Title: Dentate gyrus granule cell layer versus CA pyramidal cell layer in wild-type mouse hippocampus (rows 1–299 of 599)

Two neuronal layers of the wild-type mouse hippocampus were isolated by laser-capture microdissection and compared by label-free proteomics: the dentate gyrus granule cell layer and the pyramidal cell layer of the cornu ammonis. Granule cells are small, densely packed neurons forming the first relay of the hippocampal circuit, whereas CA pyramidal neurons are larger cells with extensive dendrites and long axons.

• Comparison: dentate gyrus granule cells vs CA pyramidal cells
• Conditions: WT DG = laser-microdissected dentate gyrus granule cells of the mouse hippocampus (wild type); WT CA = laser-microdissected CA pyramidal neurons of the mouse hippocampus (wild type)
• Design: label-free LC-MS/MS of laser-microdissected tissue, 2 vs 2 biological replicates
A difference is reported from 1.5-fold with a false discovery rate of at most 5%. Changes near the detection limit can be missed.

Of 3030 proteins tested, 421 were higher and 178 lower in “WT DG” than in “WT CA”.

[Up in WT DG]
KH domain-containing, RNA-binding, signal transduction-associated protein 2 (Khdrbs2): 24-fold, 2/2 agree, q=0.007; Prospero homeobox protein 1 (Prox1): 21-fold, 2/2 agree, q=0.005; Calretinin (Calb2): 16-fold, 2/2 agree, q=0.004; Histone H2B type 3-B (H2bc26): 13-fold, 2/2 agree, q=0.02; Nuclear factor 1 X-type (Nfix): 11-fold, 2/2 agree, q=0.02; Nuclear factor 1 B-type (Nfib): 9.9-fold, 2/2 agree, q=0.009; Structural maintenance of chromosomes protein 3 (Smc3): 9.2-fold, 2/2 agree, q=0.004; Histone H2A type 2-A (Hist2h2aa1/H2ac20): 8.9-fold, 2/2 agree, q=0.004; Reticulocalbin-1 (Rcn1): 8.4-fold, 2/2 agree, q=0.008; Metabotropic glutamate receptor 2 (Grm2): 8.3-fold, 2/2 agree, q=0.004; DNA-directed RNA polymerase II subunit RPB2 (Polr2b): 7.9-fold, 2/2 agree, q=0.004; Plasma membrane calcium-transporting ATPase 4 (Atp2b4): 7.8-fold, 2/2 agree, q=0.01; Syntaxin-binding protein 6 (Stxbp6): 7.5-fold, 2/2 agree, q=0.004; THO complex subunit 2 (Thoc2): 7.1-fold, 2/2 agree, q=0.004; B-cell lymphoma/leukemia 11B (Bcl11b): 7.1-fold, 2/2 agree, q=0.005; Metastasis-associated protein MTA2 (Mta2): 6.2-fold, 2/2 agree, q=0.004; Calbindin (Calb1): 6.1-fold, 2/2 agree, q=0.004; Forkhead box protein K1 (Foxk1): 5.9-fold, 2/2 agree, q=0.004; Rootletin (Crocc): 5.8-fold, 2/2 agree, q=0.005; Nuclear autoantigenic sperm protein (Nasp): 5.8-fold, 2/2 agree, q=0.005; Dedicator of cytokinesis protein 10 (Dock10): 5.7-fold, 2/2 agree, q=0.004; Protein DEK (Dek): 5.6-fold, 2/2 agree, q=0.008; Nucleolar transcription factor 1 (Ubtf): 5.5-fold, 2/2 agree, q=0.006; RILP-like protein 1 (Rilpl1): 5.4-fold, 2/2 agree, q=0.004; Protein RCC2 (Rcc2): 5.2-fold, 2/2 agree, q=0.005.
SWI/SNF-related matrix-associated actin-dependent regulator of chromatin subfamily A member 5 (Smarca5): 5.1-fold, 2/2 agree, q=0.005; Membrane-associated phosphatidylinositol transfer protein 2 (Pitpnm2): 4.8-fold, 2/2 agree, q=0.004; 5'-3' exoribonuclease 2 (Xrn2): 4.8-fold, 2/2 agree, q=0.005; Calmodulin regulator protein PCP4 (Pcp4): 4.8-fold, 2/2 agree, q=0.006; Ribosomal protein S6 kinase alpha-5 (Rps6ka5): 4.6-fold, 2/2 agree, q=0.03; SNW domain-containing protein 1 (Snw1): 4.4-fold, 2/2 agree, q=0.01; Pre-mRNA-processing factor 40 homolog A (Prpf40a): 4.3-fold, 2/2 agree, q=0.01; Nesprin-1 (Syne1): 4.3-fold, 2/2 agree, q=0.009; m7GpppX diphosphatase (Dcps): 4.2-fold, 2/2 agree, q=0.005; THO complex subunit 1 (Thoc1): 4.2-fold, 2/2 agree, q=0.007; DNA-directed RNA polymerase II subunit RPB1 (Polr2a): 4.2-fold, 2/2 agree, q=0.005; Nuclear mitotic apparatus protein 1 (Numa1): 4.1-fold, 2/2 agree, q=0.004; SWI/SNF-related matrix-associated actin-dependent regulator of chromatin subfamily D member 1 (Smarcd1): 4.1-fold, 2/2 agree, q=0.005; U2 snRNP-associated SURP motif-containing protein (U2surp): 4.1-fold, 2/2 agree, q=0.008; Structural maintenance of chromosomes protein 1A (Smc1a): 4-fold, 2/2 agree, q=0.01; Copper homeostasis protein cutC homolog (Cutc): 4-fold, 2/2 agree, q=0.009; Polypyrimidine tract-binding protein 3 (Ptbp3): 4-fold, 2/2 agree, q=0.03; Barrier-to-autointegration factor (Banf1): 4-fold, 2/2 agree, q=0.02; Endoplasmic reticulum metallopeptidase 1 (Ermp1): 4-fold, 2/2 agree, q=0.005; Myb-binding protein 1A (Mybbp1a): 4-fold, 2/2 agree, q=0.005; MARCKS-related protein (Marcksl1): 3.9-fold, 2/2 agree, q=0.006; Zinc finger protein 512 (Znf512): 3.8-fold, 2/2 agree, q=0.009; Sister chromatid cohesion protein PDS5 homolog B (Pds5b): 3.8-fold, 2/2 agree, q=0.02; SUN domain-containing protein 1 (Sun1): 3.8-fold, 2/2 agree, q=0.02; Histone H1.5 (H1-5): 3.8-fold, 2/2 agree, q=0.01.
Transcriptional repressor p66-beta (Gatad2b): 3.8-fold, 2/2 agree, q=0.005; Y-box-binding protein 1 (Ybx1): 3.7-fold, 2/2 agree, q=0.02; Regulation of nuclear pre-mRNA domain-containing protein 1B (Rprd1b): 3.7-fold, 2/2 agree, q=0.005; Histone H2A.V (H2az2/H2az1): 3.7-fold, 2/2 agree, q=0.009; Centromere protein V (Cenpv): 3.7-fold, 2/2 agree, q=0.005; Small nuclear ribonucleoprotein E (Snrpe): 3.7-fold, 2/2 agree, q=0.04; Translin-associated protein X (Tsnax): 3.6-fold, 2/2 agree, q=0.006; Chromodomain-helicase-DNA-binding protein 4 (Chd4): 3.5-fold, 2/2 agree, q=0.004; Histone H2A type 1-K (H2ac15): 3.5-fold, 2/2 agree, q=0.004; Probable ATP-dependent RNA helicase DDX46 (Ddx46): 3.5-fold, 2/2 agree, q=0.005; MYG1 exonuclease (Myg1): 3.5-fold, 2/2 agree, q=0.005; DNA topoisomerase 1 (Top1): 3.5-fold, 2/2 agree, q=0.005; Parathymosin (Ptms): 3.5-fold, 2/2 agree, q=0.04; Regulation of nuclear pre-mRNA domain-containing protein 1A (Rprd1a): 3.4-fold, 2/2 agree, q=0.004; KH domain-containing, RNA-binding, signal transduction-associated protein 1 (Khdrbs1): 3.4-fold, 2/2 agree, q=0.005; DNA topoisomerase 2-beta (Top2b): 3.4-fold, 2/2 agree, q=0.006; THUMP domain-containing protein 1 (Thumpd1): 3.4-fold, 2/2 agree, q=0.005; Transcription elongation factor SPT6 (Supt6h): 3.4-fold, 2/2 agree, q=0.009; Histone H2AX (H2ax): 3.3-fold, 2/2 agree, q=0.004; Cap-specific mRNA (nucleoside-2'-O-)-methyltransferase 1 (Cmtr1): 3.3-fold, 2/2 agree, q=0.01; DNA repair nuclease/redox regulator APEX1 (Apex1): 3.3-fold, 2/2 agree, q=0.005; Splicing factor 1 (Sf1): 3.3-fold, 2/2 agree, q=0.02; RNA 2'-O-methyltransferase FBLL1 (Fbll1): 3.3-fold, 2/2 agree, q=0.009; THO complex subunit 6 homolog (Thoc6): 3.3-fold, 2/2 agree, q=0.01; Serine/arginine-rich splicing factor 6 (Srsf6): 3.2-fold, 2/2 agree, q=0.02.
RNA-binding protein 4B (Rbm4b): 3.2-fold, 2/2 agree, q=0.009; Cleavage and polyadenylation specificity factor subunit 1 (Cpsf1): 3.2-fold, 2/2 agree, q=0.008; Protein FAM3C (Fam3c): 3.2-fold, 2/2 agree, q=0.008; Dual specificity calcium/calmodulin-dependent 3',5'-cyclic nucleotide phosphodiesterase 1B (Pde1b): 3.2-fold, 2/2 agree, q=0.005; Cyclic AMP-dependent transcription factor ATF-2 (Atf2): 3.2-fold, 2/2 agree, q=0.03; High mobility group protein B1 (Hmgb1): 3.2-fold, 2/2 agree, q=0.005; General transcription factor II-I (Gtf2i): 3.2-fold, 2/2 agree, q=0.005; Zinc finger and BTB domain-containing protein 20 (Zbtb20): 3.2-fold, 2/2 agree, q=0.01; Prothymosin alpha (Ptma): 3.1-fold, 2/2 agree, q=0.008; Activity-dependent neuroprotector homeobox protein (Adnp): 3.1-fold, 2/2 agree, q=0.008; Vacuolar ATPase assembly protein VMA22 (Vma22): 3.1-fold, 2/2 agree, q=0.01; Chromobox protein homolog 1 (Cbx1): 3.1-fold, 2/2 agree, q=0.01; Histone H1.3 (H1-3): 3.1-fold, 2/2 agree, q=0.005; Argininosuccinate synthase (Ass1): 3.1-fold, 2/2 agree, q=0.007; Cadherin-13 (Cdh13): 3.1-fold, 2/2 agree, q=0.01; Calcium/calmodulin-dependent protein kinase type II subunit delta (Camk2d): 3.1-fold, 2/2 agree, q=0.01; Chromosome alignment-maintaining phosphoprotein 1 (Champ1): 3.1-fold, 2/2 agree, q=0.01; Zinc finger and BTB domain-containing protein 18 (Zbtb18): 3.1-fold, 2/2 agree, q=0.03; Acidic leucine-rich nuclear phosphoprotein 32 family member A (Anp32a): 3.1-fold, 2/2 agree, q=0.005; THO complex subunit 3 (Thoc3): 3.1-fold, 2/2 agree, q=0.009; Huntingtin-associated protein 1 (Hap1): 3-fold, 2/2 agree, q=0.01; Hepatoma-derived growth factor (Hdgf): 3-fold, 2/2 agree, q=0.008; Zinc finger CCCH domain-containing protein 4 (Zc3h4): 3-fold, 2/2 agree, q=0.009; Protein phosphatase 1 regulatory subunit 1A (Ppp1r1a): 3-fold, 2/2 agree, q=0.01; U2 small nuclear ribonucleoprotein A' (Snrpa1): 3-fold, 2/2 agree, q=0.007.
Synaptic vesicle membrane protein VAT-1 homolog-like (Vat1l): 3-fold, 2/2 agree, q=0.02; Cell division cycle and apoptosis regulator protein 1 (Ccar1): 3-fold, 2/2 agree, q=0.009; BTB/POZ domain-containing protein KCTD4 (Kctd4): 3-fold, 2/2 agree, q=0.01; Nuclear RNA export factor 1 (Nxf1): 3-fold, 2/2 agree, q=0.02; Hepatoma-derived growth factor-related protein 2 (Hdgfl2): 3-fold, 2/2 agree, q=0.005; Structural maintenance of chromosomes flexible hinge domain-containing protein 1 (Smchd1): 3-fold, 2/2 agree, q=0.01; Myocyte-specific enhancer factor 2D (Mef2d): 2.9-fold, 2/2 agree, q=0.01; Tropomodulin-1 (Tmod1): 2.9-fold, 2/2 agree, q=0.01; Heterogeneous nuclear ribonucleoprotein U-like protein 1 (Hnrnpul1): 2.9-fold, 2/2 agree, q=0.005; RNA-binding protein 12 (Rbm12): 2.9-fold, 2/2 agree, q=0.04; Leukotriene A-4 hydrolase (Lta4h): 2.9-fold, 2/2 agree, q=0.006; Zinc finger matrin-type protein 2 (Zmat2): 2.9-fold, 2/2 agree, q=0.007; Exportin-5 (Xpo5): 2.9-fold, 2/2 agree, q=0.008; Host cell factor 1 (Hcfc1): 2.9-fold, 2/2 agree, q=0.009; Peptidyl-prolyl cis-trans isomerase H (Ppih): 2.9-fold, 2/2 agree, q=0.01; La-related protein 7 (Larp7): 2.9-fold, 2/2 agree, q=0.01; Heterochromatin protein 1-binding protein 3 (Hp1bp3): 2.9-fold, 2/2 agree, q=0.005; Vimentin (Vim): 2.9-fold, 2/2 agree, q=0.009; mRNA (2'-O-methyladenosine-N(6)-)-methyltransferase (Pcif1): 2.9-fold, 2/2 agree, q=0.01; Hippocalcin-like protein 1 (Hpcal1): 2.9-fold, 2/2 agree, q=0.01; Protein BUD31 homolog (Bud31): 2.9-fold, 2/2 agree, q=0.03; Cytoglobin (Cygb): 2.8-fold, 2/2 agree, q=0.006; Methyl-CpG-binding domain protein 3 (Mbd3): 2.8-fold, 2/2 agree, q=0.007; H/ACA ribonucleoprotein complex subunit 2 (Nhp2): 2.8-fold, 2/2 agree, q=0.03; Protein FAM98B (Fam98b): 2.8-fold, 2/2 agree, q=0.005.
Cold-inducible RNA-binding protein (Cirbp): 2.8-fold, 2/2 agree, q=0.005; FACT complex subunit SSRP1 (Ssrp1): 2.8-fold, 2/2 agree, q=0.02; U5 small nuclear ribonucleoprotein 40 kDa protein (Snrnp40): 2.8-fold, 2/2 agree, q=0.007; Heterogeneous nuclear ribonucleoprotein F (Hnrnpf): 2.8-fold, 2/2 agree, q=0.01; Cytoplasmic phosphatidylinositol transfer protein 1 (Pitpnc1): 2.8-fold, 2/2 agree, q=0.01; Histone H2B type 1-C/E/G (H2bc4/H2bc14/H2bc9): 2.8-fold, 2/2 agree, q=0.004; Zinc finger CCCH domain-containing protein 18 (Zc3h18): 2.8-fold, 2/2 agree, q=0.03; Non-POU domain-containing octamer-binding protein (Nono): 2.8-fold, 2/2 agree, q=0.03; Hepatoma-derived growth factor-related protein 3 (Hdgfl3): 2.7-fold, 2/2 agree, q=0.005; YLP motif-containing protein 1 (Ylpm1): 2.7-fold, 2/2 agree, q=0.04; TATA box-binding protein-like 1 (Tbpl1): 2.7-fold, 2/2 agree, q=0.02; Transcriptional regulator ATRX (Atrx): 2.7-fold, 2/2 agree, q=0.02; Polyadenylate-binding protein 2 (Pabpn1): 2.7-fold, 2/2 agree, q=0.01; Proliferating cell nuclear antigen (Pcna): 2.7-fold, 2/2 agree, q=0.03; BAG family molecular chaperone regulator 4 (Bag4): 2.7-fold, 2/2 agree, q=0.008; SUMO-activating enzyme subunit 1 (Sae1): 2.7-fold, 2/2 agree, q=0.007; Integrin-linked kinase-associated serine/threonine phosphatase 2C (Ilkap): 2.7-fold, 2/2 agree, q=0.03; Thymocyte nuclear protein 1 (Thyn1): 2.6-fold, 2/2 agree, q=0.01; Probable E3 ubiquitin-protein ligase IRF2BPL (Irf2bpl): 2.6-fold, 2/2 agree, q=0.01; Core histone macro-H2A.1 (Macroh2a1): 2.6-fold, 2/2 agree, q=0.005; Tyrosine-protein kinase BAZ1B (Baz1b): 2.6-fold, 2/2 agree, q=0.01; Double-strand-break repair protein rad21 homolog (Rad21): 2.6-fold, 2/2 agree, q=0.03; Cytotoxic granule associated RNA binding protein TIA1 (Tia1): 2.6-fold, 2/2 agree, q=0.02; Heterogeneous nuclear ribonucleoprotein U (Hnrnpu): 2.6-fold, 2/2 agree, q=0.008; Histone H1.0 (H1-0): 2.6-fold, 2/2 agree, q=0.006.

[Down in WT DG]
Glycogen phosphorylase, muscle form (Pygm): 12-fold, 2/2 agree, q=0.004; Wolframin (Wfs1): 11-fold, 2/2 agree, q=0.004; ELAV-like protein 2 (Elavl2): 11-fold, 2/2 agree, q=0.005; KH domain-containing, RNA-binding, signal transduction-associated protein 3 (Khdrbs3): 8.6-fold, 2/2 agree, q=0.005; OCIA domain-containing protein 2 (Ociad2): 7.9-fold, 2/2 agree, q=0.004; Homer protein homolog 3 (Homer3): 6.6-fold, 2/2 agree, q=0.01; Solute carrier family 12 member 2 (Slc12a2): 5.3-fold, 2/2 agree, q=0.006; Arf-GAP with SH3 domain, ANK repeat and PH domain-containing protein 1 (Asap1): 5.2-fold, 2/2 agree, q=0.007; Procathepsin L (Ctsl): 4.7-fold, 2/2 agree, q=0.009; Diacylglycerol kinase beta (Dgkb): 4.6-fold, 2/2 agree, q=0.007; Copine-7 (Cpne7): 4.5-fold, 2/2 agree, q=0.02; Disks large-associated protein 2 (Dlgap2): 4.4-fold, 2/2 agree, q=0.02; Glycerophosphocholine cholinephosphodiesterase ENPP6 (Enpp6): 4.3-fold, 2/2 agree, q=0.03; Protein NDRG1 (Ndrg1): 3.8-fold, 2/2 agree, q=0.01; Myelin-associated glycoprotein (Mag): 3.7-fold, 2/2 agree, q=0.006; Protein kinase C beta type (Prkcb): 3.7-fold, 2/2 agree, q=0.004; Stromal interaction molecule 2 (Stim2): 3.6-fold, 2/2 agree, q=0.009; Synaptotagmin-2 (Syt2): 3.5-fold, 2/2 agree, q=0.02; Phosphatase and actin regulator 1 (Phactr1): 3.4-fold, 2/2 agree, q=0.008; Rab11 family-interacting protein 5 (Rab11fip5): 3.4-fold, 2/2 agree, q=0.04.
Neurofilament medium polypeptide (Nefm): 3.3-fold, 2/2 agree, q=0.005; Calcium/calmodulin-dependent protein kinase type IV (Camk4): 3.3-fold, 2/2 agree, q=0.007; Alpha-internexin (Ina): 3.2-fold, 2/2 agree, q=0.005; Purine-rich element-binding protein gamma (Purg): 3.1-fold, 2/2 agree, q=0.01; Neurofilament light polypeptide (Nefl): 3.1-fold, 2/2 agree, q=0.005; Neurofilament heavy polypeptide (Nefh): 3.1-fold, 2/2 agree, q=0.005; Sodium-coupled neutral amino acid transporter 3 (Slc38a3): 3-fold, 2/2 agree, q=0.008; PEX5-related protein (Pex5l): 3-fold, 2/2 agree, q=0.008; Intracellular hyaluronan-binding protein 4 (Habp4): 3-fold, 2/2 agree, q=0.006; T-cell immunomodulatory protein (Itfg1): 2.9-fold, 2/2 agree, q=0.008; Mitochondrial import receptor subunit TOM34 (Tomm34): 2.8-fold, 2/2 agree, q=0.005; Claudin-11 (Cldn11): 2.8-fold, 2/2 agree, q=0.008; Phosphatidylinositol 5-phosphate 4-kinase type-2 gamma (Pip4k2c): 2.8-fold, 2/2 agree, q=0.005; Protein kinase C gamma type (Prkcg): 2.8-fold, 2/2 agree, q=0.005; Threonine--tRNA ligase 2, cytoplasmic (Tars3): 2.7-fold, 2/2 agree, q=0.02; Glutamate receptor 3 (Gria3): 2.7-fold, 2/2 agree, q=0.02; Methionine-R-sulfoxide reductase B2, mitochondrial (Msrb2): 2.7-fold, 2/2 agree, q=0.01; Protein O-glucosyltransferase 1 (Poglut1): 2.7-fold, 2/2 agree, q=0.03; SH3 and multiple ankyrin repeat domains protein 1 (Shank1): 2.7-fold, 2/2 agree, q=0.01; Iron-sulfur cluster assembly 1 homolog, mitochondrial (Isca1): 2.7-fold, 2/2 agree, q=0.02.
Hyaluronan and proteoglycan link protein 1 (Hapln1): 2.6-fold, 2/2 agree, q=0.006; cGMP-dependent 3',5'-cyclic phosphodiesterase (Pde2a): 2.5-fold, 2/2 agree, q=0.005; Polypeptide N-acetylgalactosaminyltransferase 16 (Galnt16): 2.5-fold, 2/2 agree, q=0.01; Polypeptide N-acetylgalactosaminyltransferase 17 (Galnt17): 2.5-fold, 2/2 agree, q=0.01; Disintegrin and metalloproteinase domain-containing protein 11 (Adam11): 2.5-fold, 2/2 agree, q=0.02; Sodium channel regulatory subunit beta-2 (Scn2b): 2.5-fold, 2/2 agree, q=0.02; Beta-1-syntrophin (Sntb1): 2.5-fold, 2/2 agree, q=0.03; Sodium- and chloride-dependent GABA transporter 3 (Slc6a11): 2.5-fold, 2/2 agree, q=0.007; Phosphoenolpyruvate carboxykinase [GTP], mitochondrial (Pck2): 2.4-fold, 2/2 agree, q=0.008; Protein shisa-6 (Shisa6): 2.4-fold, 2/2 agree, q=0.02; Synaptic vesicle glycoprotein 2B (Sv2b): 2.4-fold, 2/2 agree, q=0.009; IQ motif and SEC7 domain-containing protein 3 (Iqsec3): 2.4-fold, 2/2 agree, q=0.02; Parvalbumin alpha (Pvalb): 2.4-fold, 2/2 agree, q=0.01; Dual specificity calcium/calmodulin-dependent 3',5'-cyclic nucleotide phosphodiesterase 1A (Pde1a): 2.4-fold, 2/2 agree, q=0.009; Cytoplasmic polyadenylation element-binding protein 3 (Cpeb3): 2.3-fold, 2/2 agree, q=0.02; Tumor protein p63-regulated gene 1-like protein (Tprg1l): 2.3-fold, 2/2 agree, q=0.04; Interferon-inducible double-stranded RNA-dependent protein kinase activator A (Prkra): 2.3-fold, 2/2 agree, q=0.01; Stathmin-3 (Stmn3): 2.3-fold, 2/2 agree, q=0.03; Transmembrane 9 superfamily member 2 (Tm9sf2): 2.3-fold, 2/2 agree, q=0.01; Myelin-oligodendrocyte glycoprotein (Mog): 2.3-fold, 2/2 agree, q=0.007.
Dedicator of cytokinesis protein 4 (Dock4): 2.3-fold, 2/2 agree, q=0.01; PH and SEC7 domain-containing protein 3 (Psd3): 2.3-fold, 2/2 agree, q=0.006; Stromal cell-derived factor 2 (Sdf2): 2.3-fold, 2/2 agree, q=0.02; Breast carcinoma-amplified sequence 1 homolog (Bcas1): 2.2-fold, 2/2 agree, q=0.02; Versican core protein (Vcan): 2.2-fold, 2/2 agree, q=0.02; Epoxide hydrolase 1 (Ephx1): 2.2-fold, 2/2 agree, q=0.02; Alpha-actinin-2 (Actn2): 2.2-fold, 2/2 agree, q=0.01; Ermin (Ermn): 2.2-fold, 2/2 agree, q=0.03; Myelin proteolipid protein (Plp1): 2.2-fold, 2/2 agree, q=0.006; Guanine nucleotide-binding protein G(I)/G(S)/G(O) subunit gamma-3 (Gng3): 2.2-fold, 2/2 agree, q=0.02; NADP-dependent malic enzyme (Me1): 2.2-fold, 2/2 agree, q=0.008; 1-phosphatidylinositol 4,5-bisphosphate phosphodiesterase eta-2 (Plch2): 2.2-fold, 2/2 agree, q=0.03; Mitochondrial glutamate carrier 1 (Slc25a22): 2.2-fold, 2/2 agree, q=0.008; Voltage-dependent calcium channel gamma-8 subunit (Cacng8): 2.1-fold, 2/2 agree, q=0.01; Calmodulin-regulated spectrin-associated protein 2 (Camsap2): 2.1-fold, 2/2 agree, q=0.02; Amyloid-beta precursor protein (App): 2.1-fold, 2/2 agree, q=0.01; Leucine zipper protein 1 (Luzp1): 2.1-fold, 2/2 agree, q=0.03; Protein kinase C alpha type (Prkca): 2.1-fold, 2/2 agree, q=0.04; Glutaminase kidney isoform, mitochondrial (Gls): 2.1-fold, 2/2 agree, q=0.008; N-terminal EF-hand calcium-binding protein 2 (Necab2): 2.1-fold, 2/2 agree, q=0.02.
Neuronal pentraxin receptor (Nptxr): 2.1-fold, 2/2 agree, q=0.02; 5'-3' exonuclease PLD3 (Pld3): 2.1-fold, 2/2 agree, q=0.02; Sodium/hydrogen exchanger 1 (Slc9a1): 2.1-fold, 2/2 agree, q=0.04; Heat shock 70 kDa protein 1A (Hspa1a/Hspa1b): 2.1-fold, 2/2 agree, q=0.01; Seizure 6-like protein 2 (Sez6l2): 2.1-fold, 2/2 agree, q=0.05; 2',3'-cyclic-nucleotide 3'-phosphodiesterase (Cnp): 2.1-fold, 2/2 agree, q=0.008; Neuron-specific calcium-binding protein hippocalcin (Hpca): 2-fold, 2/2 agree, q=0.01; Aspartoacylase (Aspa): 2-fold, 2/2 agree, q=0.04; NADPH-dependent 3-demethoxyubiquinone 3-hydroxylase, mitochondrial (Coq7): 2-fold, 2/2 agree, q=0.05; BOS complex subunit NCLN (Ncln): 2-fold, 2/2 agree, q=0.03; Astrotactin-1 (Astn1): 2-fold, 2/2 agree, q=0.02; Potassium voltage-gated channel subfamily A member 1 (Kcna1): 2-fold, 2/2 agree, q=0.03; RasGAP-activating-like protein 1 (Rasal1): 2-fold, 2/2 agree, q=0.02; Contactin-associated protein-like 2 (Cntnap2): 2-fold, 2/2 agree, q=0.02; Sideroflexin-3 (Sfxn3): 2-fold, 2/2 agree, q=0.01; GTP-binding protein Di-Ras2 (Diras2): 2-fold, 2/2 agree, q=0.01; Oligodendrocyte-myelin glycoprotein (Omg): 2-fold, 2/2 agree, q=0.02; Secretogranin-1 (Chgb): 2-fold, 2/2 agree, q=0.02; Homer protein homolog 1 (Homer1): 2-fold, 2/2 agree, q=0.02; Adenylate kinase 4, mitochondrial (Ak4): 1.9-fold, 2/2 agree, q=0.01.
Myelin basic protein (Mbp): 1.9-fold, 2/2 agree, q=0.01; Endonuclease domain-containing 1 protein (Endod1): 1.9-fold, 2/2 agree, q=0.04; Vesicular glutamate transporter 1 (Slc17a7): 1.9-fold, 2/2 agree, q=0.04; Phospholipid-transporting ATPase IA (Atp8a1): 1.9-fold, 2/2 agree, q=0.02; Serine/threonine-protein kinase DCLK2 (Dclk2): 1.9-fold, 2/2 agree, q=0.03; Calcium/calmodulin-dependent protein kinase type 1D (Camk1d): 1.9-fold, 2/2 agree, q=0.02; Electrogenic sodium bicarbonate cotransporter 1 (Slc4a4): 1.9-fold, 2/2 agree, q=0.01; Rho-related GTP-binding protein RhoG (Rhog): 1.9-fold, 2/2 agree, q=0.02; Cysteine--tRNA ligase, cytoplasmic (Cars1): 1.9-fold, 2/2 agree, q=0.02; La-related protein 1 (Larp1): 1.9-fold, 2/2 agree, q=0.03; Diacylglycerol kinase gamma (Dgkg): 1.9-fold, 2/2 agree, q=0.03; Tubulin beta-4A chain (Tubb4a): 1.9-fold, 2/2 agree, q=0.04; Endoplasmic reticulum lectin 1 (Erlec1): 1.9-fold, 2/2 agree, q=0.04; Connector enhancer of kinase suppressor of ras 2 (Cnksr2): 1.9-fold, 2/2 agree, q=0.04; MAGUK p55 subfamily member 3 (Mpp3): 1.8-fold, 2/2 agree, q=0.04; Monofunctional C1-tetrahydrofolate synthase, mitochondrial (Mthfd1l): 1.8-fold, 2/2 agree, q=0.02; Neural cell adhesion molecule L1 (L1cam): 1.8-fold, 2/2 agree, q=0.03; Small ribosomal subunit protein uS12 (Rps23): 1.8-fold, 2/2 agree, q=0.03; Very-long-chain enoyl-CoA reductase (Tecr): 1.8-fold, 2/2 agree, q=0.02; Ubiquinone biosynthesis O-methyltransferase, mitochondrial (Coq3): 1.8-fold, 2/2 agree, q=0.04.
Pyridoxal-dependent decarboxylase domain-containing protein 1 (Pdxdc1): 1.8-fold, 2/2 agree, q=0.04; Protein sel-1 homolog 1 (Sel1l): 1.8-fold, 2/2 agree, q=0.03; Protein O-linked-mannose beta-1,4-N-acetylglucosaminyltransferase 2 (Pomgnt2): 1.8-fold, 2/2 agree, q=0.02; NADH-cytochrome b5 reductase 1 (Cyb5r1): 1.8-fold, 2/2 agree, q=0.03; AP2-associated protein kinase 1 (Aak1): 1.8-fold, 2/2 agree, q=0.02; Glycylpeptide N-tetradecanoyltransferase 2 (Nmt2): 1.8-fold, 2/2 agree, q=0.04; NCK-interacting protein with SH3 domain (Nckipsd): 1.8-fold, 2/2 agree, q=0.02; Inositol 1,4,5-trisphosphate-gated calcium channel ITPR1 (Itpr1): 1.8-fold, 2/2 agree, q=0.03; Nucleobindin-2 (Nucb2): 1.8-fold, 2/2 agree, q=0.03; Basigin (Bsg): 1.8-fold, 2/2 agree, q=0.02; Isoleucine--tRNA ligase, cytoplasmic (Iars1): 1.8-fold, 2/2 agree, q=0.03; Syntaxin-binding protein 5-like (Stxbp5l): 1.8-fold, 2/2 agree, q=0.03; Dihydrolipoyllysine-residue acetyltransferase component of pyruvate dehydrogenase complex, mitochondrial (Dlat): 1.8-fold, 2/2 agree, q=0.01; Aminoacyl tRNA synthase complex-interacting multifunctional protein 2 (Aimp2): 1.8-fold, 2/2 agree, q=0.01; Carboxypeptidase E (Cpe): 1.7-fold, 2/2 agree, q=0.02; Aldehyde dehydrogenase family 3 member A2 (Aldh3a2): 1.7-fold, 2/2 agree, q=0.03; NAD-dependent protein deacetylase sirtuin-2 (Sirt2): 1.7-fold, 2/2 agree, q=0.03; Branched-chain-amino-acid aminotransferase, cytosolic (Bcat1): 1.7-fold, 2/2 agree, q=0.02; Serine/threonine-protein phosphatase 2B catalytic subunit beta isoform (Ppp3cb): 1.7-fold, 2/2 agree, q=0.02; Peptidyl-prolyl cis-trans isomerase FKBP8 (Fkbp8): 1.7-fold, 2/2 agree, q=0.03.
Malectin (Mlec): 1.7-fold, 2/2 agree, q=0.03; CaM kinase-like vesicle-associated protein (Camkv): 1.7-fold, 2/2 agree, q=0.02; Alpha-crystallin B chain (Cryab): 1.7-fold, 2/2 agree, q=0.05; 5'-nucleotidase domain-containing protein 3 (Nt5dc3): 1.7-fold, 2/2 agree, q=0.03; Leucine--tRNA ligase, cytoplasmic (Lars1): 1.7-fold, 2/2 agree, q=0.03; Microtubule-associated protein 4 (Map4): 1.7-fold, 2/2 agree, q=0.02; Ketimine reductase mu-crystallin (Crym): 1.7-fold, 2/2 agree, q=0.03; Metabotropic glutamate receptor 5 (Grm5): 1.7-fold, 2/2 agree, q=0.04; Vigilin (Hdlbp): 1.7-fold, 2/2 agree, q=0.02.

Higher in the dentate gyrus are the granule cell identity factor Prox1, calretinin, calbindin, Bcl11b and nuclear factor I B and X, along with histones and other nuclear proteins, fitting a layer dominated by tightly packed nuclei. The CA layer is richer in wolframin, neurofilament light, medium and heavy chains and alpha-internexin, reflecting larger cells with extensive axons. Myelin proteins such as MAG and PLP1 are also higher in the CA samples, which likely reflects myelinated fibres captured with that layer rather than a property of pyramidal neurons.